Title: Cd68 Macrosialin in Mus musculus [P31996]

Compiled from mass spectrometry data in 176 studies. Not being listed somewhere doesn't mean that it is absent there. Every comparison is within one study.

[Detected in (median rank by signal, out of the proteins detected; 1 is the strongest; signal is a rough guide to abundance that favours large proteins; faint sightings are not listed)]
  splenic red pulp macrophages	no. 74 of 6400 (1 study)
  bone marrow-derived macrophages (Mus musculus with Mycobacterium avium)	no. 51 of 2100 (1 study)
  gonadal white adipocytes	no. 100 of 7600 (1 study)
  cultured microglia	no. 100 of 7000 (1 study)
  macrophages	no. 110 of 5500 (2 studies, 34 to 190)
  J774A.1 cells	no. 120 of 5900 (1 study)
  immortalized bone marrow-derived macrophages	no. 130 of 4400 (5 studies, 95 to 1200)
  bone marrow-derived macrophages	no. 130 of 3600 (13 studies, middle half 53 to 460)
  preosteoclasts	no. 180 of 5600 (1 study)
  IMG microglial cells	no. 270 of 7700 (2 studies, 260 to 280)
  femur	no. 250 of 6200 (1 study)
  spinal cord macrophages	no. 300 of 8400 (1 study)
  RAW264.7 cells	no. 250 of 4900 (5 studies, 170 to 700)
  BMA3.1A7 cells	no. 270 of 5500 (1 study)
  Hoxb8-derived macrophages	no. 290 of 4300 (1 study)
  forearm bone	no. 360 of 6400 (1 study)
  microglia	no. 380 of 5600 (10 studies, middle half 240 to 510)
  pelvis	no. 400 of 6100 (1 study)
  monocytic MDSCs	no. 240 of 1900 (1 study)
  BV-2 cells	no. 470 of 6000 (5 studies, 140 to 4300)
  peritoneal macrophages	no. 550 of 6800 (1 study)
  calvaria	no. 470 of 4600 (1 study)
  alveolar macrophages	no. 480 of 4000 (1 study)
  cecal submucosal edema	no. 340 of 2100 (1 study)
  immortalized macrophages	no. 550 of 3400 (2 studies, 110 to 990)
  visceral adipose tissue	no. 1000 of 8700 (1 study)
  osteoclasts	no. 650 of 3400 (1 study)
  subcutaneous white adipose tissue	no. 920 of 6900 (2 studies, 780 to 1100)
  bone marrow-derived dendritic cells (Mus musculus with Murine coronavirus)	no. 600 of 2600 (1 study)
  RAW264.7 cells (Mus musculus with Streptococcus suis)	no. 640 of 2800 (1 study)
  epididymal white adipose tissue	no. 1000 of 6700 (2 studies, 290 to 1800)
  bone marrow-derived dendritic cells	no. 690 of 2900 (2 studies, 550 to 830)
  AML cells	no. 960 of 5600 (1 study)
  N9 microglia	no. 1100 of 6300 (1 study)
  peritoneal exudate cells	no. 1000 of 4700 (1 study)
  spleen	no. 1400 of 7800 (8 studies, middle half 600 to 1900)
  neuroblastoma tumor	no. 1400 of 8200 (2 studies, 1200 to 1700)
  primary hepatocytes	no. 1200 of 4900 (2 studies, 830 to 1500)
  lineage-negative bone marrow cells	no. 1100 of 4000 (1 study)
  bone marrow inflammatory monocytes	no. 1500 of 6700 (1 study)
  thymus	no. 1600 of 7900 (2 studies, 1100 to 2100)
  cortex	no. 1500 of 6700 (1 study)
  mast cells	no. 1700 of 6600 (1 study)
  subcutaneous adipose tissue	no. 1900 of 8700 (1 study)
  hepatocytes	no. 1700 of 6600 (3 studies, 1700 to 3800)
  Hoxb8-derived neutrophils	no. 1300 of 3900 (1 study)
  inhibitory forebrain neurons	no. 1400 of 3800 (1 study)
  synovial fluid cells	no. 1400 of 3100 (1 study)
  back skin dermis	no. 1100 of 1900 (1 study)
  jejunum	no. 2200 of 7600 (2 studies, 1000 to 3300)
  hematopoietic progenitor cells	no. 2000 of 6600 (1 study)
  colon	no. 2300 of 8200 (4 studies, 1200 to 5300)
  cortical GFP-negative cells	no. 1500 of 3200 (1 study)
  ovary	no. 2000 of 5900 (1 study)
  adipose tissue	no. 2100 of 6500 (1 study)
  intestine	no. 2400 of 7800 (2 studies, 1800 to 3000)
  renal proximal tubule cells	no. 1200 of 2000 (1 study)
  ear dermis	no. 1300 of 2000 (1 study)
  pancreatic ductal adenocarcinoma xenograft (Homo sapiens with Mus musculus)	no. 1500 of 2800 (1 study)
  liver sinusoidal endothelial cells	no. 2400 of 6500 (1 study)
  lung	no. 2600 of 7900 (7 studies, 1500 to 5500)
  liver	no. 2300 of 5900 (29 studies, middle half 1700 to 3200)
  peritoneal mast cells	no. 2100 of 4700 (1 study)
  MutuDC cells	no. 2600 of 6400 (1 study)
  lung tumor	no. 2500 of 5500 (1 study)
  aorta	no. 2400 of 4800 (1 study)
  sciatic nerve	no. 3000 of 7000 (3 studies, 1200 to 3500)
  paw skin	no. 3000 of 6900 (2 studies, 2800 to 3200)
  CD4+ T cells	no. 3100 of 7100 (3 studies, 2200 to 3800)
  reprogrammed hepatocytes	no. 2300 of 3800 (1 study)
  skin	no. 2800 of 5500 (2 studies, 1200 to 4400)
  leukemia stem cells	no. 3100 of 6100 (2 studies, 1900 to 4200)
  blood myeloid cells	no. 3200 of 6000 (1 study)
  lung neutrophils	no. 2600 of 3800 (1 study)
  cortico-hippocampal neurons	no. 2600 of 3800 (1 study)
  podocytes	no. 3700 of 7400 (1 study)
  brown adipose tissue	no. 3400 of 6000 (3 studies, 2900 to 3800)
  skeletal muscle	no. 3800 of 7500 (2 studies, 2700 to 4900)
  stomach	no. 4100 of 7700 (1 study)
  Hoxb8 progenitor cells	no. 3300 of 4800 (1 study)
  testis	no. 4200 of 7200 (1 study)
  mammary xenograft tumor (Homo sapiens with Mus musculus)	no. 4500 of 8100 (1 study)
  thoracic aorta	no. 4600 of 7900 (1 study)
  pancreas	no. 4800 of 7400 (2 studies, 4300 to 5300)
  thalamus	no. 6000 of 8800 (1 study)

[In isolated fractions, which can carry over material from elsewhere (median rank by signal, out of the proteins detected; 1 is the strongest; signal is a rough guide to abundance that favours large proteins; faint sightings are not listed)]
  bone marrow-derived macrophages, phagosomes	no. 65 of 2100 (1 study)
  RAW264.7 cells, phagosomes	no. 140 of 2800 (1 study)
  gonadal white adipocytes, culture medium	no. 240 of 6900 (1 study)
  small intestinal epithelial cells, membranes	no. 240 of 6400 (1 study)
  RAW264.7 cells, exosomes	no. 87 of 790 (1 study)
  brain endothelial cells, extracellular vesicles	no. 240 of 4900 (1 study)
  bone marrow, membranes	no. 320 of 8500 (1 study)
  RAW264.7 cells, extracellular vesicles	no. 180 of 930 (1 study)
  splenic dendritic cells, intracellular compartment	no. 370 of 1500 (1 study)
  small intestinal epithelial cells, cytosol	no. 850 of 4900 (1 study)
  J774 macrophages, light membranes	no. 700 of 3100 (1 study)
  bone marrow-derived dendritic cells, phagosomes	no. 620 of 2300 (1 study)
  bone marrow neutrophils, neutrophil extracellular traps	no. 1300 of 4600 (1 study)
  bone marrow, cytoplasm	no. 1800 of 7300 (1 study)

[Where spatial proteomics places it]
  plasma membrane	liver

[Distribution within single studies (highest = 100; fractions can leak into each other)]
  cultured microglia 100, BV-2 cells 23, microglia 16
  sciatic nerve 100, paw skin 97, dorsal root ganglion 35
  fractions of 4T1 cells: motile vesicles 100, 2800 g pellet 54, large extracellular vesicles 27, blebbisomes 27, down to small extracellular vesicles 9

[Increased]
  splenic follicular B cells from mice, sorted and activated in culture with anti-IgM and IL-4 for 24 h | Myc knockout vs control | 3.1-fold (n=3)
  B cells purified from lymph nodes of adult C57BL/6 mice | anti-IgM + anti-CD40 + IL-4 (40 h) vs naive | quantified only in IgM + CD40 + IL-4 (n=3)
  cytoplasmic fraction of bone marrow cells from INR leukemic mice co-cultured with bone marrow endothelial cells | Compound 27 Elovl1 inhibitor (5 days) vs vehicle | 3.3-fold (n=3)
  membrane fraction of bone marrow cells from INR leukemic mice co-cultured with bone marrow endothelial cells | Compound 27 Elovl1 inhibitor (7 days) vs vehicle | 2.5-fold (n=3)
  primary CD4+ T cells from mice transduced with an empty vector | CD3/CD28 activation for 48 h vs non-stimulated, empty vector | quantified only in Control 48 h (n=4)
  CD8+ T cells from wild-type mice | Foxk1 knockout vs wild type, CD3/CD28 stimulation for 24 h | 3.3-fold (n=4)
  FFPE colon tissue of mice | DSS colitis vs untreated | 2.8-fold (n=3)
  corpus callosum of mice | lysolecithin lesion at 7 dpi vs no injection | quantified only in 7 dpi (n=4)
  corpus callosum of mice | lysolecithin lesion at 14 dpi vs no injection | quantified only in 14 dpi (n=5)
  distal colon of mice | treated vs untreated | 4.4-fold (n=8)
  mouse embryonic stem cells (E14TG2a) differentiated towards epiblast-like cells | 24 h of epiblast-like cell induction vs untreated | 1.8-fold (n=4)
  medium conditioned for 24 h by gonadal white adipose tissue adipocytes from high-fat-diet-fed mice | medium from Atg7 knockout adipocytes vs medium from wild type adipocytes, both on high-fat diet | 1.6-fold (n=4)
  mouse Hepa1-6 hepatoma cells | 6-AN/Cys@ZIF-8 (24 h) vs untreated | 2.8-fold (n=4)
  hippocampus of female mice | Tg-SwDI vs wild type, both placebo treated | 1.4-fold (n=4)
  neutrophils differentiated from mouse Hoxb8 cells for 4 days vs mouse Hoxb8 cell-derived progenitors, before differentiation | day 4 neutrophils vs day 0 progenitors, control cells | 4.2-fold (n=3)
  extracellular vesicles from J774 mouse macrophage cultures | Coxiella burnetii infection vs uninfected | 6.3-fold
  cultured mouse keratinocytes co-cultured with dermal fibroblasts | Foxn1 overexpression vs GFP control, both in normoxia | 1.6-fold
  kidney of mice with hepatocyte-specific Uox deletion and control mice | liver-specific Uox knockout vs control | quantified only in Uox cko (n=6)
  liver of mice | CDAHFD vs regular chow | 2.3-fold (n=6)
  liver of male C57BL/6 mice | CCl4 vs olive oil control | 1.8-fold (n=3)
  livers of adult female mice after 24 h fasting | hepatocyte Tsc1 knockout with RagA GTP vs wild type | 1.5-fold (n=4)
  liver of mice | advanced NASH (fibrotic) vs normal | 1.8-fold (n=8)
  cytoplasmic fraction of livers from 3-month-old C57BL/6 mice | hepatocyte-specific Atg7 knockout vs control | 15-fold
  liver of adult female mice | fast food-mimicking diet vs low-fat diet, both housed at 22 °C for 24 weeks | 1.7-fold (n=6)
  liver of adult male mice | fast food-mimicking diet vs low-fat diet, both at 22 °C for 24 weeks | 3-fold (n=6)
  lung tissue of mice | bleomycin-induced fibrosis at day 28 vs healthy day 0 | 3.9-fold (n=4)
  cultured primary mouse mast cells | IgE and IL-33 vs untreated | 2-fold (n=4)
  CD11b-positive microglia isolated from cerebrum of mice | APP NL-G-F knock-in vs wild type, 6 months old | 1.6-fold (n=3)
  CD11b-positive microglia isolated from cerebrum of mice | APP NL-G-F knock-in vs wild type, 12 months old | 2.4-fold (n=3)
  acutely isolated (CD11b MACS) microglia from mice | Cln3Δex7/8 homozygous vs control, at 12 months of age | 2.4-fold (n=4)
  Wnk1 fl/- MLL-AF9 mouse leukaemia cells grown in culture | 4-hydroxytamoxifen-induced Wnk1 deletion vs ethanol | 1.3-fold (n=4)
  pancreas of mice | cerulein-induced acute pancreatitis vs sham | 2.8-fold (n=6)
  primary hepatocytes isolated from liver of adult male C57BL/6NTac mice and 2D-cultured vs liver of adult male C57BL/6NTac mice | 24 h 2D culture of primary hepatocytes vs whole liver | 1.9-fold (n=8)
  phagosomes isolated from RAW264.7 mouse macrophages | IFN-γ activation vs resting | 2.2-fold (n=3)
  sciatic nerve of 4-week-old male mice | spared nerve injury vs sham surgery, 14 days after | 2.2-fold (n=6)
  sciatic nerve tissue of adult mice | low-pain neuromas vs uninjured intact nerves | 1.6-fold (n=6)
  sciatic nerve tissue of adult mice | high-pain neuromas vs uninjured intact nerves | 1.5-fold (n=6)
  spleen of C57BL/6J mice | 4 weeks vs 1 week of age | 1.5-fold (n=10)
  spleen of C57BL/6J mice | 8 weeks vs 4 weeks of age | 1.5-fold (n=10)
  murine T cells | hypoxia vs normoxia, wild type | 3-fold (n=4)
  testis of 11-month-old male mice | human aromatase overexpression (AROM+) vs wild type | quantified only in AROM+ (n=3)
  visceral white adipose tissue of adult male C57BL/6 mice | high-fat diet vs control diet | 2.3-fold (n=6)
  visceral white adipose tissue of adult male C57BL/6 mice | high-fat diet in low responders vs control diet | 1.8-fold (n=6)

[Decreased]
  bone marrow-derived macrophages differentiated in vitro with M-CSF from C57BL/6J mice | LPS (10 ng/ml, 24 h) vs untreated | 1.7-fold (n=4)
  CD8+ T cells from wild-type mice | CD3/CD28 stimulation for 48 h vs not stimulated, Foxk1 knockout | 3.7-fold (n=4)
  in vitro activated cytotoxic T lymphocytes from mouse, maintained in IL-2 | Usp30 knockout vs wild type, IL-2 maintained | 2.7-fold (n=4)
  in vitro activated cytotoxic T lymphocytes from mouse, maintained in IL-2 | Usp30 knockout vs wild type, both restimulated with anti-CD3 for 4.5 h plus cycloheximide | 2.9-fold (n=4)
  mouse embryonic stem cells (E14TG2a) differentiated towards epiblast-like cells | 48 h of epiblast-like cell induction vs untreated | quantified only in 0 min (n=4)
  mouse embryonic stem cells (E14TG2a) differentiated towards epiblast-like cells | 72 h of epiblast-like cell induction vs untreated | quantified only in 0 min (n=4)
  mitochondria isolated from liver of adult C3H/HeJ mice | DEN-induced tumor vs saline-treated liver | 4.5-fold (n=8)
  mitochondria isolated from liver of adult C3H/HeJ mice | DEN-induced tumor vs nontumor tissue of DEN-treated mice | 2.9-fold (n=9)
  liver of male C57BL/6 mice | NPLC0393 vs no NPLC0393, both with CCl4 | 1.4-fold (n=3)
  liver of C57BL/6J mice | 4 weeks vs 1 week of age | 2.1-fold (n=10)
  RAW264.7-Dox-Cas9 mouse macrophage cells with Cas9 induced by doxycycline | LPS vs untreated, in ROSA control knockout cells | 1.7-fold (n=3)

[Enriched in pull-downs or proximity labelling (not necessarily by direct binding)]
  streptavidin pull-downs of V5-FZD4-BioID from mouse bEnd.3 brain endothelial cells vs streptavidin pull-downs of GFP-BioID from mouse bEnd.3 brain endothelial cells | FZD4-BioID pull-down vs GFP-BioID pull-down | quantified only in FZD4 bait (n=2)
  anti-HA pull-downs from immortalized mouse embryonic fibroblasts | LysoTag lysosome IP vs mock IP, wild-type VPS35 | 25-fold (n=6)
  anti-HA pull-downs from immortalized mouse embryonic fibroblasts | LysoTag lysosome IP vs mock IP, VPS35 D620N | 39-fold (n=6)
  anti-HA pull-downs from homozygous VPS35 D620N knock-in mouse embryonic fibroblasts | LysoTag lysosome IP vs mock IP | 15-fold (n=6)
  phagosome lumen proximity-labeling pull-downs from immortalized mouse bone marrow-derived macrophages | HRP-coated E. coli phagosome labeling vs unlabeled E. coli control | 7.5-fold (n=3)
  acyl-biotin exchange pull-downs from immortalized mouse bone marrow-derived macrophages | hydroxylamine-treated vs no-hydroxylamine control, untreated cells | 9.3-fold (n=3)
  acyl-biotin exchange pull-downs from immortalized mouse bone marrow-derived macrophages | hydroxylamine-treated vs no-hydroxylamine control, LPS-stimulated cells | quantified only in LPS HA+ (n=3)
  lysosome immunoprecipitates from liver of adult mice | LysoTag (L+) lysosome IP vs control (L-) IP | 71-fold (n=3)
  anti-FLAG pull-downs from culture supernatant of mouse SIM-A9 microglial cells with doxycycline-induced HMGB1 expression | p3xFlag-HMGB1 pull-down vs non-tagged HMGB1 control, both LPS-treated | 2.8-fold (n=3)

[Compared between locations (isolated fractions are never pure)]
  extracellular vesicles from mouse 4T1 breast cancer cells | MoVes vs small EVs | 12-fold higher (n=3)
  extracellular vesicles from mouse 4T1 breast cancer cells | MoVes vs large EVs | 3.2-fold higher (n=3)